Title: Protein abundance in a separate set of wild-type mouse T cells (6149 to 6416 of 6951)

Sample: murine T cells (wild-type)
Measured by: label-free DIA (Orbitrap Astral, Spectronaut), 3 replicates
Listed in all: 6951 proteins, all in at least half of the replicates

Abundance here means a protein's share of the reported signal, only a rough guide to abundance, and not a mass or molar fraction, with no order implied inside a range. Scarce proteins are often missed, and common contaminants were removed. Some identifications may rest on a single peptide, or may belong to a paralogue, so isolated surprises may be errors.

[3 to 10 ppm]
Abhd17b [Q7M759]
Abhd4 [Q8VD66]
Abl1 [P00520]
Aebp2 [Q9Z248]
Agpat2 [Q8K3K7]
Aldh6a1 [Q9EQ20]
Amz2 [Q400C8]
Angel2 [Q8K1C0]
Ankrd40 [Q5SUE8]
Apbb1 [Q9QXJ1]
Aptx [Q7TQC5]
Arfgef3 [Q3UGY8]
Arhgap19 [Q8BRH3]
Arhgef25 [Q9CWR0]
Atg101 [Q9D8Z6]
Atp13a3 [Q5XF89]
Atp6ap2 [Q9CYN9]
Atp7a [Q64430]
Atp7b [Q64446]
Atp8a1 [P70704]
Avil [O88398]
Azi2 [Q9QYP6]
Bckdhb [Q6P3A8]
Bcl9 [Q9D219]
Bcorl1 [A2AQH4]
Bfar [Q8R079]
Brf1 [Q8CFK2]
Brip1 [Q5SXJ3]
Bst2 [Q8R2Q8]
Btbd1 [P58544]
Btg1 [P62325]
Bub1 [O08901]
C9orf72 [Q6DFW0]
Camsap2 [Q8C1B1]
Cbx2 [P30658]
Ccdc137 [Q8R0K4]
Ccnd3 [P30282]
Ccnq [Q8QZR8]
Cd160 [O88875]
Cd274 [Q9EP73]
Cd37 [Q61470]
Cd93 [O89103]
Cenps [Q9D084]
Cep68 [Q8C0D9]
Cercam [A3KGW5]
Chchd1 [Q9CQA6]
Chchd4 [Q8VEA4]
Chpf [Q6IQX7]
Cibar1 [Q8BP22]
COA4 [Q8BT51]
Coq8a [Q60936]
Coq8b [Q566J8]
Cox11 [Q6P8I6]
Csnk1g2 [Q8BVP5]
Csnk1g3 [Q8C4X2]
Ctbp2 [P56546]
Daglb [Q91WC9]
Dgkq [Q6P5E8]
Dnaja4 [Q9JMC3]
Dnmbp [Q6TXD4]
Dtwd1 [Q9D8U7]
Dusp28 [Q8BTR5]
Dynlt3 [P56387]
E2f8 [Q58FA4]
Edrf1 [Q6GQV7]
Ezh1 [P70351]
Fam117a [Q7TNF9]
Fam193b [Q3U2K0]
Fam76a [Q922G2]
Fars2 [Q99M01]
Fbn1 [Q61554]
Fbxl20 [Q9CZV8]
Fbxo21 [Q8VDH1]
Flywch2 [Q9CQE9]
Fsip2 [A2ARZ3]
Gimap6 [Q8K349]
Glyctk [Q8QZY2]
Gnaq [P21279]
Gpsm2 [Q8VDU0]
Gstm4 [Q8R5I6]
Gtpbp10 [Q8K013]
Gxylt1 [Q3UHH8]
Gypc [Q78HU7]
H1-0 [P10922]
H2-Q8 [P14430]
Hbp1 [Q8R316]
Hyls1 [Q9CXX0]
Ifi211 [P0DOV1]
Igf1r [Q60751]
Igsf8 [Q8R366]
Ing3 [Q8VEK6]
Ipo8 [Q7TMY7]
Itgae [Q60677]
Itpkc [Q7TS72]
Itpr2 [Q9Z329]
Jmy [Q9QXM1]
Kat2a [Q9JHD2]
Kbtbd4 [Q8R179]
Kctd9 [Q80UN1]
Kdm1b [Q8CIG3]
Kmt2c [Q8BRH4]
Kmt2e [Q3UG20]
Krit1 [Q6S5J6]
Lman2l [P59481]
Lmtk2 [Q3TYD6]
Lrif1 [Q8CDD9]
Lrsam1 [Q80ZI6]
Ly6g5b [Q8K1T4]
Lyrm2 [Q8R033]
Map3k20 [Q9ESL4]
Mcl1 [P97287]
Mcph1 [Q7TT79]
Mctp2 [Q5RJH2]
Mdm1 [Q9D067]
Mettl22 [Q8R1C6]
Mex3c [Q05A36]
Mfge8 [P21956]
Mfn1 [Q811U4]
Mga [A2AWL7]
Mgat4a [Q812G0]
Micu1 [Q8VCX5]
Micu2 [Q8CD10]
Mknk1 [O08605]
Mlx [O08609]
Mlycd [Q99J39]
Mms22l [B1AUR6]
Mnd1 [Q8K396]
Mocs1 [Q5RKZ7]
Mpnd [Q3TV65]
Mrnip [Q9D1F5]
Mrpl42 [Q9CPV3]
Msantd2 [Q6NZR2]
Msmo1 [Q9CRA4]
Mtm1 [Q9Z2C5]
Mus81 [Q91ZJ0]
Myadm [O35682]
Nbr1 [P97432]
Ndel1 [Q9ERR1]
Ndfip2 [Q91ZP6]
Neil1 [Q8K4Q6]
Nek6 [Q9ES70]
Nepro [Q8R2U2]
Nin [Q61043]
Nlrc3 [Q5DU56]
Notch2 [O35516]
Nphp3 [Q7TNH6]
Nprl3 [Q8VIJ8]
Nqo1 [Q64669]
Nr2c1 [Q505F1]
Nrp1 [P97333]
Nsun4 [Q9CZ57]
Numbl [O08919]
Ogfod3 [Q9D136]
Osbpl5 [Q9ER64]
P10404 – MLV-related proviral Env polyprotein
Pals1 [Q9JLB2]
Pard6b [Q9JK83]
Patj [Q63ZW7]
Pdia5 [Q921X9]
Peli1 [Q8C669]
Pex13 [Q9D0K1]
Pex5 [O09012]
Phf2 [Q9WTU0]
Phf20l1 [Q8CCJ9]
Pias1 [O88907]
Pigo [Q9JJI6]
Pigx [Q99LV7]
Pik3cb [Q8BTI9]
Plcb2 [A3KGF7]
Plcl1 [Q3USB7]
Plxnc1 [Q9QZC2]
Pmm1 [O35621]
Polrmt [Q8BKF1]
Pomgnt1 [Q91X88]
Ppfibp1 [Q8C8U0]
Prxl2b [Q9DB60]
Ptbp2 [Q91Z31]
Ptpn3 [A2ALK8]
Ptprs [B0V2N1]
Q3TTL0 – Uncharacterized protein C3orf38 homolog
Rab29 [Q91YQ1]
Rad52 [P43352]
Rbm48 [Q8K2X2]
Rbm4b [Q8VE92]
Rcor2 [Q8C796]
Reep4 [Q8K072]
Repin1 [Q5U4E2]
Resf1 [Q5DTW7]
Rgp1 [Q8BHT7]
Rhob [P62746]
Rhoh [Q9D3G9]
Rhoq [Q8R527]
Ric1 [Q69ZJ7]
Rilpl1 [Q9JJC6]
Rnf166 [Q3U9F6]
Rnft1 [Q9DCN7]
Rpusd3 [Q14AI6]
Rttn [Q8R4Y8]
Rubcn [Q80U62]
S100a1 [P56565]
Sapcd2 [Q9D818]
Sc5d [O88822]
Sclt1 [G5E861]
Sec14l1 [A8Y5H7]
Setx [A2AKX3]
Shkbp1 [Q6P7W2]
Sipa1l3 [G3X9J0]
Sirt4 [Q8R216]
Slc12a9 [Q99MR3]
Slc19a1 [P41438]
Slc38a1 [Q8K2P7]
Slc38a9 [Q8BGD6]
Slc39a11 [Q8BWY7]
Slc4a2 [P13808]
Slc9a1 [Q61165]
Slc9a6 [A1L3P4]
Smcr8 [Q3UMB5]
Smox [Q99K82]
Smug1 [Q6P5C5]
Snx16 [Q8C080]
Soat2 [O88908]
Socs2 [O35717]
Spg11 [Q3UHA3]
Spry2 [Q9QXV8]
Spty2d1 [Q68FG3]
Ssbp1 [Q9CYR0]
Sufu [Q9Z0P7]
Tacc2 [Q9JJG0]
Taf13 [P61216]
Tbc1d20 [Q9D9I4]
Tcf3 [P15806]
Tec [P24604]
Terf1 [P70371]
Tinf2 [Q9QXG9]
Tmed1 [Q3V009]
Tmed8 [Q3UHI4]
Tmem106b [Q80X71]
Tmem120a [Q8C1E7]
Tmem168 [Q91VX9]
Tmem179b [Q9CY24]
Tmem192 [Q9CXT7]
Tmem222 [Q8BVA2]
Tox [Q66JW3]
Trps1 [Q925H1]
Trub1 [Q8C0D0]
Tspan13 [Q9D8C2]
Tti1 [Q91V83]
Tubgcp5 [Q8BKN5]
Tyw3 [Q8BSA9]
Usp30 [Q3UN04]
Usp40 [Q8BWR4]
Usp46 [P62069]
Vgll4 [Q80V24]
Vps8 [Q0P5W1]
Vwa8 [Q8CC88]
Wdcp [Q6NV72]
Wdr41 [Q3UDP0]
Wdr62 [Q3U3T8]
Xpa [Q64267]
Yif1a [Q91XB7]
Zbtb11 [G5E8B9]
Zfp292 [Q9Z2U2]
Zfyve21 [Q8VCM3]
Zfyve26 [Q5DU37]
Zgrf1 [Q0VGT4]
Zmat5 [Q9CQR5]
Znf131 [Q8K3J5]
Znf639 [Q99KZ6]